**Arabidopsis thaliana SRC2 Protein SRC2 homolog**

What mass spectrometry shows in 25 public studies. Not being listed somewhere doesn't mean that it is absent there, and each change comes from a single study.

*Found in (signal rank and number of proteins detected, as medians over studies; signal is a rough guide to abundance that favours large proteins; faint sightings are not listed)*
  root | rank 1300 of 6600 (5 studies, 420 to 2500)
  shoot | rank 1600 of 6000 (3 studies, 350 to 2800)
  leaf | rank 1300 of 3300 (2 studies, 690 to 2000)
  seedling | rank 2100 of 5400 (7 studies, 1700 to 3100)
  seed | rank 2600 of 7800 (1 study)
  whole plant | rank 2400 of 6500 (3 studies, 1800 to 4300)
  leaf epidermis (Arabidopsis thaliana with Fusarium graminearum) | rank 1900 of 3600 (1 study)
  mature pollen | rank 2000 of 3700 (1 study)
  leaf epidermis | rank 2100 of 3700 (1 study)
  cell suspension culture | rank 2700 of 4800 (1 study)
  rosette | rank 2800 of 4600 (2 studies, 2500 to 3000)

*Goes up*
  leaves of 28-day-old Arabidopsis thaliana plants | pNHP1 line vs wild type | 13x (n=3)
  leaves of 28-day-old Arabidopsis thaliana plants | pNHP2 line vs wild type | 14x (n=3)
  12-day-old Arabidopsis thaliana seedlings | snap33-1 mutant vs wild type | 1.5x (n=3)
  Arabidopsis thaliana Col-0 plants | carbon starvation vs control with carbon | 22x (n=4)

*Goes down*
  whole seedlings of Arabidopsis thaliana Col-0 grown 3 days in the dark | 72 h white light vs 0 h (etiolated) | 1.7x (n=3)
  whole seedlings of Arabidopsis thaliana Col-0 grown 3 days in the dark | 96 h white light vs 0 h (etiolated) | 2.1x (n=3)
  Arabidopsis thaliana Col-0 plants | nitrogen starvation vs control with nitrogen | 1.6x (n=4)
  Arabidopsis thaliana plants | carbon starvation vs control with carbon, in atg5 knockout | 4.5x (n=4)

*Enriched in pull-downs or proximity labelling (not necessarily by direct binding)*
  streptavidin pull-downs from roots of Arabidopsis thaliana seedlings fed biotin | CASP1-TurboID vs cytosolic TurboID | quantified only in CASP1-TurboID (n=3)
  streptavidin pull-downs from roots of Arabidopsis thaliana seedlings fed biotin | CASP1-TurboID vs plasma membrane TurboID (SYP122) | 4.1x (n=3)